Title: MRPS35 (mitochondrial ribosomal protein S35) in Equus caballus [ENSECAP00000008829]

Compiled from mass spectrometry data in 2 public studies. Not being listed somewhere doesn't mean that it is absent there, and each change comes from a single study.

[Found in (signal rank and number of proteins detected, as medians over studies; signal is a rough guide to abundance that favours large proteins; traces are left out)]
- left ventricle: #1200 of 4500 (1 study)
- right ventricle: #1400 of 4600 (1 study)
- right atrium: #1500 of 4800 (1 study)
- left atrium: #1600 of 3800 (2 studies, 1300 to 1900)